**Proteins near TurboID-tagged STAT2 after 20 min of IFN-α2 in human MRC-5/hTERT lung fibroblasts**

In type I interferon signalling, STAT2 is phosphorylated at the receptor by JAK1 and TYK2 and then joins STAT1 and IRF9 in the ISGF3 complex. Serum-starved, hTERT-immortalized human lung fibroblasts expressing STAT2 fused to the TurboID biotin ligase were treated with IFN-α2 for 20 min, with biotin present for the last 15 min. Streptavidin-captured proteins were compared with those from a TurboID-GFP control treated the same way.

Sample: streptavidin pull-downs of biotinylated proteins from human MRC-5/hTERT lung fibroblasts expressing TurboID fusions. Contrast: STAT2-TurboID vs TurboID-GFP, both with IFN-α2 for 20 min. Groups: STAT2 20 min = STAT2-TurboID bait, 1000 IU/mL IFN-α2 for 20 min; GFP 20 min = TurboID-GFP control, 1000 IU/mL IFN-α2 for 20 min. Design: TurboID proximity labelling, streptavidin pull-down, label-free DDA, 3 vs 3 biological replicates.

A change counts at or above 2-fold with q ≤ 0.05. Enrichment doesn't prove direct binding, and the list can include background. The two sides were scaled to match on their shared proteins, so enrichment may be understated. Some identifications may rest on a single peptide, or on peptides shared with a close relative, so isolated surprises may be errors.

Of 1578 proteins compared, 43 were enriched.

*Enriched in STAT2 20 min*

| gene | fold change | same direction in |
| --- | --- | --- |
| STAT2 | 200-fold | 3/3 |
| STAT1 | 18-fold | 3/3 |
| MICAL3 | 15-fold | 3/3 |
| ATP1A1 | 12-fold | 3/3 |
| PDGFRB | 7.8-fold | 2/2 |
| PLEKHG2 | 7.7-fold | 3/3 |
| TOP3B | 7.4-fold | 2/2 |
| RER1 | 5.1-fold | 3/3 |
| PRDX5 | 4.6-fold | 3/3 |
| MRPL16 | 4.5-fold | 3/3 |
| CLINT1 | 4.1-fold | 3/3 |
| EIF2AK2 | 3.9-fold | 3/3 |
| RPS16 | 3.8-fold | 3/3 |
| TNC | 3.7-fold | 3/3 |
| VDAC1 | 3.5-fold | 3/3 |
| RPL30 | 3.4-fold | 3/3 |
| GNAI3 | 3.4-fold | 3/3 |
| DHCR7 | 3.3-fold | 3/3 |
| RPS27L | 3.1-fold | 3/3 |
| MAP2K3 | 2.8-fold | 3/3 |
| FBL | 2.7-fold | 3/3 |
| RPL22 | 2.7-fold | 3/3 |
| PDHB | 2.6-fold | 3/3 |
| USP9X | 2.6-fold | 3/3 |
| RPL35A | 2.5-fold | 3/3 |
| RPL26 | 2.5-fold | 3/3 |
| RPL21 | 2.5-fold | 3/3 |
| RPS27 | 2.5-fold | 3/3 |
| LGALS1 | 2.4-fold | 3/3 |
| RNF213 | 2.4-fold | 3/3 |
| RPL28 | 2.4-fold | 3/3 |
| DPM1 | 2.3-fold | 3/3 |
| ATP5F1C | 2.3-fold | 3/3 |
| PC | 2.2-fold | 3/3 |
| RPS4Y1 | 2.2-fold | 3/3 |
| RAN | 2.2-fold | 3/3 |
| RPL23 | 2.2-fold | 3/3 |
| TUBB4B | 2.1-fold | 3/3 |
| RPL31 | 2.1-fold | 3/3 |
| CTSC | 2.1-fold | 3/3 |
| RPL11 | 2.1-fold | 3/3 |
| RAB3B | 2.1-fold | 3/3 |
| VDAC3 | 2-fold | 3/3 |

STAT1 is enriched with the STAT2 bait. Also enriched are the receptor tyrosine kinase PDGFRB, the Na+/K+-ATPase ATP1A1 and the interferon-induced kinase EIF2AK2 (PKR), along with a number of ribosomal proteins.